**Macaca mulatta High mobility group protein B1 (HMGB1)**

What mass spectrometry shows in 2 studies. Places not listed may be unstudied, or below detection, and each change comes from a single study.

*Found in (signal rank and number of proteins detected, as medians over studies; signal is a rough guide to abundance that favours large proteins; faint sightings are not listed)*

- primary visual cortex [#330 of 1200 (1 study)]
- entorhinal cortex [#580 of 1300 (1 study)]
- dorsolateral prefrontal cortex [#540 of 1100 (1 study)]

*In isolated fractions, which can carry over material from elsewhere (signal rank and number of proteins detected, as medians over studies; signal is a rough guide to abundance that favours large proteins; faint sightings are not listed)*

- prefrontal cortex, heat-stable fraction [#36 of 1200 (1 study)]